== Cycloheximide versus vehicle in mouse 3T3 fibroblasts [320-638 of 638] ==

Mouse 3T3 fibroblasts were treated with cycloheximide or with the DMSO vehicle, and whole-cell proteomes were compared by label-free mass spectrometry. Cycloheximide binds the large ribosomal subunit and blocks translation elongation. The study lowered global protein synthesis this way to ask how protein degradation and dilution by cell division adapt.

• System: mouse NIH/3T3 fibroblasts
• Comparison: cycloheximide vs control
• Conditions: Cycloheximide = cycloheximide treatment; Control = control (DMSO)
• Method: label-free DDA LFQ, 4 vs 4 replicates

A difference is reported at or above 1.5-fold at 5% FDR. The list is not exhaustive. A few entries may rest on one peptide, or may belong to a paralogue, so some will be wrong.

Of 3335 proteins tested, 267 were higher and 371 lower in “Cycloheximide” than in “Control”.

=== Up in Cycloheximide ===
Mettl16 (RNA N(6)-adenosine-methyltransferase METTL16) [Q9CQG2]: 1.7-fold; Rplp0 (Large ribosomal subunit protein uL10) [P14869]: 1.7-fold; Dars2 (Aspartate--tRNA ligase, mitochondrial) [Q8BIP0]: 1.7-fold; Rps4x (Small ribosomal subunit protein eS4) [P62702]: 1.7-fold; Cyb5r1 (NADH-cytochrome b5 reductase 1) [Q9DB73]: 1.7-fold; Fkbp10 (Peptidyl-prolyl cis-trans isomerase FKBP10) [Q61576]: 1.7-fold; Fhl3 (Four and a half LIM domains protein 3) [Q9R059]: 1.7-fold; Adpgk (ADP-dependent glucokinase) [Q8VDL4]: 1.7-fold; Mfsd10 (Major facilitator superfamily domain-containing protein 10) [Q9D2V8]: 1.7-fold; Lamp1 (Lysosome-associated membrane glycoprotein 1) [P11438]: 1.7-fold; Nop58 (Nucleolar protein 58) [Q6DFW4]: 1.6-fold; Asap1 (Arf-GAP with SH3 domain, ANK repeat and PH domain-containing protein 1) [Q9QWY8]: 1.6-fold; Srp9 (Signal recognition particle 9 kDa protein) [P49962]: 1.6-fold; Rpl27 (Large ribosomal subunit protein eL27) [P61358]: 1.6-fold; Cdk12/Cdk15/Cdk13 (Cyclin-dependent kinase 12) [Q14AX6]: 1.6-fold; Srp72 (Signal recognition particle subunit SRP72) [F8VQC1]: 1.6-fold; Apbb1ip (Amyloid beta A4 precursor protein-binding family B member 1-interacting protein) [Q8R5A3]: 1.6-fold; Cdk18/Cdk17 (Cyclin-dependent kinase 18) [Q04899]: 1.6-fold; Bri3bp (BRI3-binding protein) [Q8BXV2]: 1.6-fold; Ptrh1 (Probable peptidyl-tRNA hydrolase) [Q8BW00]: 1.6-fold; Tomm70 (Mitochondrial import receptor subunit TOM70) [Q9CZW5]: 1.6-fold; Cluh (Clustered mitochondria protein homolog) [Q5SW19]: 1.6-fold; Ncln (BOS complex subunit NCLN) [Q8VCM8]: 1.6-fold.
Upf1 (Regulator of nonsense transcripts 1) [Q9EPU0]: 1.6-fold; Rps18 (Small ribosomal subunit protein uS13) [P62270]: 1.6-fold; Wdr4 (tRNA (guanine-N(7)-)-methyltransferase non-catalytic subunit WDR4) [Q9EP82]: 1.6-fold; Nsa2 (Ribosome biogenesis protein NSA2 homolog) [Q9CR47]: 1.6-fold; Armc6 (Armadillo repeat-containing protein 6) [Q8BNU0]: 1.6-fold; Rpl8 (Large ribosomal subunit protein uL2) [P62918]: 1.6-fold; Dnajc3 (DnaJ homolog subfamily C member 3) [Q91YW3]: 1.6-fold; Eef1a1/Eef1a2 (Elongation factor 1-alpha 1) [P10126]: 1.6-fold; Rpl14 (Large ribosomal subunit protein eL14) [Q9CR57]: 1.6-fold; Rpl19 (Large ribosomal subunit protein eL19) [P84099]: 1.6-fold; Txndc11 (Thioredoxin domain-containing protein 11) [Q8K2W3]: 1.6-fold; Stt3a (Dolichyl-diphosphooligosaccharide--protein glycosyltransferase subunit STT3A) [P46978]: 1.6-fold; Nat10 (RNA cytidine acetyltransferase) [Q8K224]: 1.6-fold; Gnl3 (Guanine nucleotide-binding protein-like 3) [Q8CI11]: 1.6-fold; Gpaa1 (GPI-anchor transamidase component GPAA1) [Q9WTK3]: 1.6-fold; Parva (Alpha-parvin) [Q9EPC1]: 1.6-fold; Ndufb5 (NADH dehydrogenase [ubiquinone] 1 beta subcomplex subunit 5, mitochondrial) [Q9CQH3]: 1.6-fold; Snx18 (Sorting nexin-18) [Q91ZR2]: 1.6-fold; Anxa3 (Annexin A3) [O35639]: 1.6-fold; Exoc5 (Exocyst complex component 5) [Q3TPX4]: 1.6-fold; Atad2 (ATPase family AAA domain-containing protein 2) [Q8CDM1]: 1.6-fold; Rpl11 (Large ribosomal subunit protein uL5) [Q9CXW4]: 1.6-fold; Rpl35a (Large ribosomal subunit protein eL33) [O55142]: 1.6-fold.
Plpp1 (Phospholipid phosphatase 1) [Q61469]: 1.6-fold; Dars1 (Aspartate--tRNA ligase, cytoplasmic) [Q922B2]: 1.6-fold; Rpl10/Rpl10l (Large ribosomal subunit protein uL16) [Q6ZWV3]: 1.6-fold; Ybx1/Ybx2 (Y-box-binding protein 1) [P62960]: 1.6-fold; Rpl4 (Large ribosomal subunit protein uL4) [Q9D8E6]: 1.6-fold; Rasa3/Rasa2 (Ras GTPase-activating protein 3) [Q60790]: 1.6-fold; Wdr74 (WD repeat-containing protein 74) [Q8VCG3]: 1.6-fold; Myo1d/Myo1g (Unconventional myosin-Id) [Q5SYD0]: 1.6-fold; Tagln2/Tagln3 (Transgelin-2) [Q9WVA4]: 1.6-fold; Tram1 (Translocating chain-associated membrane protein 1) [Q91V04]: 1.6-fold; Pam16 (Mitochondrial import inner membrane translocase subunit TIM16) [Q9CQV1]: 1.6-fold; Pdlim5 (PDZ and LIM domain protein 5) [Q8CI51]: 1.6-fold; Rps9 (Small ribosomal subunit protein uS4) [Q6ZWN5]: 1.6-fold; Lman2 (Vesicular integral-membrane protein VIP36) [Q9DBH5]: 1.6-fold; Banf1 (Barrier-to-autointegration factor) [O54962]: 1.6-fold; Cox5b (Cytochrome c oxidase subunit 5B, mitochondrial) [P19536]: 1.6-fold; Eif3c (Eukaryotic translation initiation factor 3 subunit C) [Q8R1B4]: 1.6-fold; Aldh16a1 (Aldehyde dehydrogenase family 16 member A1) [Q571I9]: 1.6-fold; H1-4 (Histone H1.4) [P43274]: 1.6-fold; Afg2a/Katnal2 (ATPase family gene 2 protein homolog A) [Q3UMC0]: 1.6-fold; Ndufc2 (NADH dehydrogenase [ubiquinone] 1 subunit C2) [Q9CQ54]: 1.6-fold; Hmga2 (High mobility group protein HMGI-C) [P52927]: 1.6-fold; Snf8 (Vacuolar-sorting protein SNF8) [Q9CZ28]: 1.6-fold.
Ndufs3 (NADH dehydrogenase [ubiquinone] iron-sulfur protein 3, mitochondrial) [Q9DCT2]: 1.5-fold; Uqcrc2 (Cytochrome b-c1 complex subunit 2, mitochondrial) [Q9DB77]: 1.5-fold; Dnajc25 (DnaJ homolog subfamily C member 25) [A2ALW5]: 1.5-fold; Arl6ip5 (PRA1 family protein 3) [Q8R5J9]: 1.5-fold; Wdr1 (WD repeat-containing protein 1) [O88342]: 1.5-fold; Txndc17 (Thioredoxin domain-containing protein 17) [Q9CQM5]: 1.5-fold; RO60 (RNA-binding protein Ro60) [O08848]: 1.5-fold; Map4k4/Mink1 (Mitogen-activated protein kinase kinase kinase kinase 4) [P97820]: 1.5-fold; Arsb (Arylsulfatase B) [P50429]: 1.5-fold; Pgs1 (CDP-diacylglycerol--glycerol-3-phosphate 3-phosphatidyltransferase, mitochondrial) [Q8BHF7]: 1.5-fold; Exosc9 (Exosome complex component RRP45) [Q9JHI7]: 1.5-fold; Hexa (Beta-hexosaminidase subunit alpha) [P29416]: 1.5-fold; Preb (Guanine nucleotide-exchange factor SEC12) [Q9WUQ2]: 1.5-fold; Gemin5 (Gem-associated protein 5) [Q8BX17]: 1.5-fold; Sacs (Sacsin) [Q9JLC8]: 1.5-fold; Sars2 (Serine--tRNA ligase, mitochondrial) [Q9JJL8]: 1.5-fold; Rps11 (Small ribosomal subunit protein uS17) [P62281]: 1.5-fold; Ssr3 (Translocon-associated protein subunit gamma) [Q9DCF9]: 1.5-fold; Eef1g (Elongation factor 1-gamma) [Q9D8N0]: 1.5-fold; Smyd5 (Protein-lysine N-trimethyltransferase SMYD5) [Q3TYX3]: 1.5-fold; Pak1ip1 (p21-activated protein kinase-interacting protein 1) [Q9DCE5]: 1.5-fold; Spcs3 (Signal peptidase complex subunit 3) [Q6ZWQ7]: 1.5-fold; Hmgn5 (High mobility group nucleosome-binding domain-containing protein 5) [Q9JL35]: 1.5-fold.
Gtpbp1 (GTP-binding protein 1) [O08582]: 1.5-fold; Fth1 (Ferritin heavy chain) [P09528]: 1.5-fold; Lmf2 (Lipase maturation factor 2) [Q8C3X8]: 1.5-fold; Eif3e (Eukaryotic translation initiation factor 3 subunit E) [P60229]: 1.5-fold; Eif4g1 (Eukaryotic translation initiation factor 4 gamma 1) [Q6NZJ6]: 1.5-fold; Ano10 (Anoctamin-10) [Q8BH79]: 1.5-fold; Rpl13 (Large ribosomal subunit protein eL13) [P47963]: 1.5-fold; Dph5 (Diphthine methyl ester synthase) [Q9CWQ0]: 1.5-fold; Yrdc (Threonylcarbamoyl-AMP synthase) [Q3U5F4]: 1.5-fold; Eif3a (Eukaryotic translation initiation factor 3 subunit A) [P23116]: 1.5-fold; Marchf5 (E3 ubiquitin-protein ligase MARCHF5) [Q3KNM2]: 1.5-fold; Set (Protein SET) [Q9EQU5]: 1.5-fold; Rnpep (Aminopeptidase B) [Q8VCT3]: 1.5-fold; Ptp4a2/Ptp4a1 (Protein tyrosine phosphatase type IVA 2) [O70274]: 1.5-fold; Rrp1 (Ribosomal RNA processing protein 1 homolog A) [P56183]: 1.5-fold; Dock1 (Dedicator of cytokinesis protein 1) [Q8BUR4]: 1.5-fold; Cdc27 (Cell division cycle protein 27 homolog) [A2A6Q5]: 1.5-fold; Pofut2 (GDP-fucose protein O-fucosyltransferase 2) [Q8VHI3]: 1.5-fold; Ndufs7 (NADH dehydrogenase [ubiquinone] iron-sulfur protein 7, mitochondrial) [Q9DC70]: 1.5-fold; Timm44 (Mitochondrial import inner membrane translocase subunit TIM44) [O35857]: 1.5-fold.

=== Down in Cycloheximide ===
Tacc3 (Transforming acidic coiled-coil-containing protein 3) [Q9JJ11]: 2-fold; Qrich1 (Transcriptional regulator QRICH1) [Q3UA37]: 2-fold; Nap1l1 (Nucleosome assembly protein 1-like 1) [P28656]: 2-fold; Cavin3 (Caveolae-associated protein 3) [Q91VJ2]: 2-fold; Gpc1 (Glypican-1) [Q9QZF2]: 2-fold; Gstp2/Gstp1 (Glutathione S-transferase P 2) [P46425]: 2-fold; Abcb7 (Iron-sulfur clusters transporter ABCB7, mitochondrial) [Q61102]: 2-fold; Add3 (Gamma-adducin) [Q9QYB5]: 2-fold; Stip1 (Stress-induced-phosphoprotein 1) [Q60864]: 2-fold; Dpysl2 (Dihydropyrimidinase-related protein 2) [O08553]: 2-fold; Cryzl1 (Quinone oxidoreductase-like protein 1) [Q921W4]: 1.9-fold; Dhfr (Dihydrofolate reductase) [P00375]: 1.9-fold; Sumo1 (Small ubiquitin-related modifier 1) [P63166]: 1.9-fold; Commd1 (COMM domain-containing protein 1) [Q8K4M5]: 1.9-fold; Rpap3 (RNA polymerase II-associated protein 3) [Q9D706]: 1.9-fold; Lrrc41 (Leucine-rich repeat-containing protein 41) [Q8K1C9]: 1.9-fold; Dpf2 (Zinc finger protein ubi-d4) [Q61103]: 1.9-fold; Hat1 (Histone acetyltransferase type B catalytic subunit) [Q8BY71]: 1.9-fold; Tubb5 (Tubulin beta-5 chain) [P99024]: 1.9-fold; Slx9 (Ribosome biogenesis protein SLX9 homolog) [P58468]: 1.9-fold; Snap23/Snap25 (Synaptosomal-associated protein 23) [O09044]: 1.9-fold; Sms (Spermine synthase) [P97355]: 1.9-fold; Nosip (Nitric oxide synthase-interacting protein) [Q9D6T0]: 1.9-fold; Col5a1/Col11a1 (Collagen alpha-1(V) chain) [O88207]: 1.9-fold; Myo6 (Unconventional myosin-VI) [Q64331]: 1.9-fold; Swi5 (DNA repair protein SWI5 homolog) [Q8K3D3]: 1.9-fold; Ercc6l (DNA excision repair protein ERCC-6-like) [Q8BHK9]: 1.9-fold; Grcc10 (Protein C10) [O35127]: 1.9-fold.
Plin3 (Perilipin-3) [Q9DBG5]: 1.9-fold; Psph (Phosphoserine phosphatase) [Q99LS3]: 1.9-fold; Fau (Ubiquitin-like FUBI-ribosomal protein eS30 fusion protein) [P62862]: 1.9-fold; Col1a2 (Collagen alpha-2(I) chain) [Q01149]: 1.9-fold; Wbp4 (WW domain-binding protein 4) [Q61048]: 1.9-fold; Fip1l1 (Pre-mRNA 3'-end-processing factor FIP1) [Q9D824]: 1.9-fold; Ranbp1 (Ran-specific GTPase-activating protein) [P34022]: 1.9-fold; Tpi1 (Triosephosphate isomerase) [P17751]: 1.8-fold; Fads2 (Acyl-CoA 6-desaturase) [Q9Z0R9]: 1.8-fold; Ppih (Peptidyl-prolyl cis-trans isomerase H) [Q9D868]: 1.8-fold; Bckdha (2-oxoisovalerate dehydrogenase subunit alpha, mitochondrial) [P50136]: 1.8-fold; Ubr5 (E3 ubiquitin-protein ligase UBR5) [Q80TP3]: 1.8-fold; Prp4k (Serine/threonine-protein kinase PRP4 homolog) [Q61136]: 1.8-fold; Ethe1 (Persulfide dioxygenase ETHE1, mitochondrial) [Q9DCM0]: 1.8-fold; Ubl7 (Ubiquitin-like protein 7) [Q91W67]: 1.8-fold; Dbi (Acyl-CoA-binding protein) [P31786]: 1.8-fold; Timeless (Protein timeless homolog) [Q9R1X4]: 1.8-fold; Anp32e (Acidic leucine-rich nuclear phosphoprotein 32 family member E) [P97822]: 1.8-fold; Gsta4/Gsta3/Gsta1 (Glutathione S-transferase A4) [P24472]: 1.8-fold; Mrps26 (Small ribosomal subunit protein mS26) [Q80ZS3]: 1.8-fold; Aldoa (Fructose-bisphosphate aldolase A) [P05064]: 1.8-fold; Jpt2 (Jupiter microtubule associated homolog 2) [Q6PGH2]: 1.8-fold; Fen1 (Flap endonuclease 1) [P39749]: 1.8-fold; Skp1 (S-phase kinase-associated protein 1) [Q9WTX5]: 1.8-fold; Casp3 (Caspase-3) [P70677]: 1.8-fold; Cbx5 (Chromobox protein homolog 5) [Q61686]: 1.8-fold; Ppp4r3b (Serine/threonine-protein phosphatase 4 regulatory subunit 3B) [Q922R5]: 1.8-fold; Vcp (Transitional endoplasmic reticulum ATPase) [Q01853]: 1.8-fold.
Lrp1 (Prolow-density lipoprotein receptor-related protein 1) [Q91ZX7]: 1.8-fold; Hmox2 (Heme oxygenase 2) [O70252]: 1.8-fold; Mapk3 (Mitogen-activated protein kinase 3) [Q63844]: 1.8-fold; Psmb6 (Proteasome subunit beta type-6) [Q60692]: 1.8-fold; Isoc2a (Isochorismatase domain-containing protein 2A) [P85094]: 1.8-fold; Septin10 (Septin-10) [Q8C650]: 1.8-fold; Cdh2/Cdh4 (Cadherin-2) [P15116]: 1.8-fold; Ubqln2 (Ubiquilin-2) [Q9QZM0]: 1.8-fold; Vps28 (Vacuolar protein sorting-associated protein 28 homolog) [Q9D1C8]: 1.8-fold; Nudcd2 (NudC domain-containing protein 2) [Q9CQ48]: 1.8-fold; Ogt (UDP-N-acetylglucosamine--peptide N-acetylglucosaminyltransferase 110 kDa subunit) [Q8CGY8]: 1.8-fold; Acat2 (Acetyl-CoA acetyltransferase, cytosolic) [Q8CAY6]: 1.8-fold; Urod (Uroporphyrinogen decarboxylase) [P70697]: 1.8-fold; Pef1 (Peflin) [Q8BFY6]: 1.8-fold; Ripk3 (Receptor-interacting serine/threonine-protein kinase 3) [Q9QZL0]: 1.8-fold; Smarce1 (SWI/SNF-related matrix-associated actin-dependent regulator of chromatin subfamily E member 1) [O54941]: 1.8-fold; Scpep1 (Retinoid-inducible serine carboxypeptidase) [Q920A5]: 1.8-fold; Kdm1a (Lysine-specific histone demethylase 1A) [Q6ZQ88]: 1.8-fold; Oga (Protein O-GlcNAcase) [Q9EQQ9]: 1.7-fold; Kyat3 (Kynurenine--oxoglutarate transaminase 3) [Q71RI9]: 1.7-fold; Cstf3 (Cleavage stimulation factor subunit 3) [Q99LI7]: 1.7-fold; Gfm1 (Elongation factor G, mitochondrial) [Q8K0D5]: 1.7-fold; Golga3 (Golgin subfamily A member 3) [P55937]: 1.7-fold; Map1lc3b (Microtubule-associated protein 1 light chain 3 beta) [Q9CQV6]: 1.7-fold; Dab2 (Disabled homolog 2) [P98078]: 1.7-fold; Ncstn (Nicastrin) [P57716]: 1.7-fold; Txn (Thioredoxin) [P10639]: 1.7-fold; Snx7 (Sorting nexin-7) [Q9CY18]: 1.7-fold.
Fam234a (Protein FAM234A) [Q8C0Z1]: 1.7-fold; Stx5 (Syntaxin-5) [Q8K1E0]: 1.7-fold; Ppwd1 (Peptidylprolyl isomerase domain and WD repeat-containing protein 1) [Q8CEC6]: 1.7-fold; Armcx3 (Armadillo repeat-containing X-linked protein 3) [Q8BHS6]: 1.7-fold; Pck2 (Phosphoenolpyruvate carboxykinase [GTP], mitochondrial) [Q8BH04]: 1.7-fold; Pc (Pyruvate carboxylase, mitochondrial) [Q05920]: 1.7-fold; Rnmt (mRNA cap guanine-N(7) methyltransferase) [Q9D0L8]: 1.7-fold; Larp4b (La-related protein 4B) [Q6A0A2]: 1.7-fold; Fmnl3 (Formin-like protein 3) [Q6ZPF4]: 1.7-fold; Psmb4 (Proteasome subunit beta type-4) [P99026]: 1.7-fold; Dync1li2 (Cytoplasmic dynein 1 light intermediate chain 2) [Q6PDL0]: 1.7-fold; Rnaseh2b (Ribonuclease H2 subunit B) [Q80ZV0]: 1.7-fold; Mpst (3-mercaptopyruvate sulfurtransferase) [Q99J99]: 1.7-fold; Pfkl (ATP-dependent 6-phosphofructokinase, liver type) [P12382]: 1.7-fold; Ogfr (Opioid growth factor receptor) [Q99PG2]: 1.7-fold; Ak4 (Adenylate kinase 4, mitochondrial) [Q9WUR9]: 1.7-fold; Apip (Methylthioribulose-1-phosphate dehydratase) [Q9WVQ5]: 1.7-fold; Tns2 (Tensin-2) [Q8CGB6]: 1.7-fold; Commd9 (COMM domain-containing protein 9) [Q8K2Q0]: 1.7-fold; Hspb8 (Heat shock protein beta-8) [Q9JK92]: 1.7-fold; Ppia (Peptidyl-prolyl cis-trans isomerase A) [P17742]: 1.7-fold; Serpinb1a/Serpinb1b/Serpinb1c (Leukocyte elastase inhibitor A) [Q9D154]: 1.7-fold; Lmnb1 (Lamin-B1) [P14733]: 1.7-fold; Pcid2 (PCI domain-containing protein 2) [Q8BFV2]: 1.7-fold; Lsm8 (U6 snRNA-associated Sm-like protein LSm8) [Q6ZWM4]: 1.7-fold; Atp6v1e1/Atp6v1e2 (V-type proton ATPase subunit E 1) [P50518]: 1.7-fold; Kct2 (Keratinocyte-associated transmembrane protein 2) [Q8K201]: 1.7-fold; Nrp2 (Neuropilin-2) [O35375]: 1.7-fold.
Ifi30 (Gamma-interferon-inducible lysosomal thiol reductase) [Q9ESY9]: 1.7-fold; Rab9a (Ras-related protein Rab-9A) [Q9R0M6]: 1.7-fold; Pgp (Glycerol-3-phosphate phosphatase) [Q8CHP8]: 1.7-fold; Gclm (Glutamate--cysteine ligase regulatory subunit) [O09172]: 1.7-fold; Grpel1 (GrpE protein homolog 1, mitochondrial) [Q99LP6]: 1.7-fold; Ddt (D-dopachrome decarboxylase) [O35215]: 1.7-fold; Shmt2 (Serine hydroxymethyltransferase, mitochondrial) [Q9CZN7]: 1.7-fold; Dohh (Deoxyhypusine hydroxylase) [Q99LN9]: 1.7-fold; Pycr3 (Pyrroline-5-carboxylate reductase 3) [Q9DCC4]: 1.7-fold; Plod2 (Procollagen-lysine,2-oxoglutarate 5-dioxygenase 2) [Q9R0B9]: 1.7-fold; Clcc1 (Chloride channel CLIC-like protein 1) [Q99LI2]: 1.7-fold; Nfu1 (NFU1 iron-sulfur cluster scaffold homolog, mitochondrial) [Q9QZ23]: 1.7-fold; Nudt5 (ADP-sugar pyrophosphatase) [Q9JKX6]: 1.7-fold; Papss1 (Bifunctional 3'-phosphoadenosine 5'-phosphosulfate synthase 1) [Q60967]: 1.7-fold; Gamt (Guanidinoacetate N-methyltransferase) [O35969]: 1.7-fold; Pcolce (Procollagen C-endopeptidase enhancer 1) [Q61398]: 1.7-fold; Pgk1/Pgk2 (Phosphoglycerate kinase 1) [P09411]: 1.6-fold; Lin7c (Protein lin-7 homolog C) [O88952]: 1.6-fold; Iqgap3 (IQ motif containing GTPase activating protein 3) [F8VQ29]: 1.6-fold; Tmem43 (Transmembrane protein 43) [Q9DBS1]: 1.6-fold; Sestd1 (SEC14 domain and spectrin repeat-containing protein 1) [Q80UK0]: 1.6-fold; Pxn (Paxillin) [Q8VI36]: 1.6-fold; Psmc3 (26S proteasome regulatory subunit 6A) [O88685]: 1.6-fold; Ppp4r2 (Serine/threonine-protein phosphatase 4 regulatory subunit 2) [Q0VGB7]: 1.6-fold; Rbbp4 (Histone-binding protein RBBP4) [Q60972]: 1.6-fold; Cbx3 (Chromobox protein homolog 3) [P23198]: 1.6-fold; Tkt (Transketolase) [P40142]: 1.6-fold; Naalad2 (N-acetylated-alpha-linked acidic dipeptidase 2) [Q9CZR2]: 1.6-fold.
Crot (Peroxisomal carnitine O-octanoyltransferase) [Q9DC50]: 1.6-fold; Osbpl9 (Oxysterol-binding protein-related protein 9) [A2A8Z1]: 1.6-fold; Mad2l1 (Mitotic spindle assembly checkpoint protein MAD2A) [Q9Z1B5]: 1.6-fold; Atrx (Transcriptional regulator ATRX) [Q61687]: 1.6-fold; Washc4 (WASH complex subunit 4) [Q3UMB9]: 1.6-fold; Arl2 (ADP-ribosylation factor-like protein 2) [Q9D0J4]: 1.6-fold; Mrfap1 (MORF4 family-associated protein 1) [Q9CQL7]: 1.6-fold; Ube2h (Ubiquitin-conjugating enzyme E2 H) [P62257]: 1.6-fold; Slc1a4 (Neutral amino acid transporter A) [O35874]: 1.6-fold; Ciao2b (Cytosolic iron-sulfur assembly component 2B) [Q9D187]: 1.6-fold; Aldh18a1 (Delta-1-pyrroline-5-carboxylate synthase) [Q9Z110]: 1.6-fold; Mbd3 (Methyl-CpG-binding domain protein 3) [Q9Z2D8]: 1.6-fold; Hip1 (Huntingtin-interacting protein 1) [Q8VD75]: 1.6-fold; Tmx4 (Thioredoxin-related transmembrane protein 4) [Q8C0L0]: 1.6-fold; Ipo13 (Importin-13) [Q8K0C1]: 1.6-fold; Gatad2b (Transcriptional repressor p66-beta) [Q8VHR5]: 1.6-fold; Rab1b (Ras-related protein Rab-1B) [Q9D1G1]: 1.6-fold; Glo1 (Lactoylglutathione lyase) [Q9CPU0]: 1.6-fold; Hnrnpa3 (Heterogeneous nuclear ribonucleoprotein A3) [Q8BG05]: 1.6-fold; Ndrg3 (Protein NDRG3) [Q9QYF9]: 1.6-fold; Gstm1 (Glutathione S-transferase Mu 1) [P10649]: 1.6-fold; Pgam1/Pgam2 (Phosphoglycerate mutase 1) [Q9DBJ1]: 1.6-fold; Pin4 (Peptidyl-prolyl cis-trans isomerase NIMA-interacting 4) [Q9CWW6]: 1.6-fold; Srprb (Signal recognition particle receptor subunit beta) [P47758]: 1.6-fold; Mtmr2 (Phosphatidylinositol-3,5-bisphosphate 3-phosphatase MTMR2) [Q9Z2D1]: 1.6-fold; Bckdhb (2-oxoisovalerate dehydrogenase subunit beta, mitochondrial) [Q6P3A8]: 1.6-fold; Tmpo (Lamina-associated polypeptide 2, isoforms alpha/zeta) [Q61033]: 1.6-fold; Stx8 (Syntaxin-8) [O88983]: 1.6-fold.
Cpped1 (Serine/threonine-protein phosphatase CPPED1) [Q8BFS6]: 1.6-fold; Stoml2 (Stomatin-like protein 2, mitochondrial) [Q99JB2]: 1.5-fold; Ncbp3 (Nuclear cap-binding protein subunit 3) [Q8BZR9]: 1.5-fold; Dhx8 (ATP-dependent RNA helicase DHX8) [A2A4P0]: 1.5-fold; Hspd1 (60 kDa heat shock protein, mitochondrial) [P63038]: 1.5-fold; Pak1 (Serine/threonine-protein kinase PAK 1) [O88643]: 1.5-fold; P3h1 (Prolyl 3-hydroxylase 1) [Q3V1T4]: 1.5-fold; Vta1 (Vacuolar protein sorting-associated protein VTA1 homolog) [Q9CR26]: 1.5-fold; P3h4 (Endoplasmic reticulum protein SC65) [Q8K2B0]: 1.5-fold; Tmem106b (Transmembrane protein 106B) [Q80X71]: 1.5-fold; Ehd4 (EH domain-containing protein 4) [Q9EQP2]: 1.5-fold; Msi2 (RNA-binding protein Musashi homolog 2) [Q920Q6]: 1.5-fold; Stk3 (Serine/threonine-protein kinase 3) [Q9JI10]: 1.5-fold; Ctsb (Cathepsin B) [P10605]: 1.5-fold; C1qbp (Complement component 1 Q subcomponent-binding protein, mitochondrial) [O35658]: 1.5-fold; Arpp19 (cAMP-regulated phosphoprotein 19) [P56212]: 1.5-fold; Mtarc2 (Mitochondrial amidoxime reducing component 2) [Q922Q1]: 1.5-fold; Cyb5b (Cytochrome b5 type B) [Q9CQX2]: 1.5-fold; Lsm3 (U6 snRNA-associated Sm-like protein LSm3) [P62311]: 1.5-fold; Gnb2 (Guanine nucleotide-binding protein G(I)/G(S)/G(T) subunit beta-2) [P62880]: 1.5-fold; Rtn3 (Reticulon-3) [Q9ES97]: 1.5-fold; Prrc1 (Protein PRRC1) [Q3UPH1]: 1.5-fold; Rbm3 (RNA-binding protein 3) [O89086]: 1.5-fold; Kpna2 (Importin subunit alpha-1) [P52293]: 1.5-fold; Psma5 (Proteasome subunit alpha type-5) [Q9Z2U1]: 1.5-fold; Amdhd2 (N-acetylglucosamine-6-phosphate deacetylase) [Q8JZV7]: 1.5-fold; Colec12 (Collectin-12) [Q8K4Q8]: 1.5-fold; Ppp2ca (Serine/threonine-protein phosphatase 2A catalytic subunit alpha isoform) [P63330]: 1.5-fold.
Rad21/Rad21l1 (Double-strand-break repair protein rad21 homolog) [Q61550]: 1.5-fold; Fam114a1 (Protein Noxp20) [Q9D281]: 1.5-fold; Tom1l2 (TOM1-like protein 2) [Q5SRX1]: 1.5-fold; Mfap1b/Mfap1a (Microfibrillar-associated protein 1B) [C0HKD9]: 1.5-fold; Xrn2 (5'-3' exoribonuclease 2) [Q9DBR1]: 1.5-fold; Echs1 (Enoyl-CoA hydratase, mitochondrial) [Q8BH95]: 1.5-fold; Csnk1a1 (Casein kinase I isoform alpha) [Q8BK63]: 1.5-fold; Vim/Prph/Des (Vimentin) [P20152]: 1.5-fold; Grk2/Grk3 (Beta-adrenergic receptor kinase 1) [Q99MK8]: 1.5-fold; Cd151 (CD151 antigen) [O35566]: 1.5-fold; Rida (2-iminobutanoate/2-iminopropanoate deaminase) [P52760]: 1.5-fold.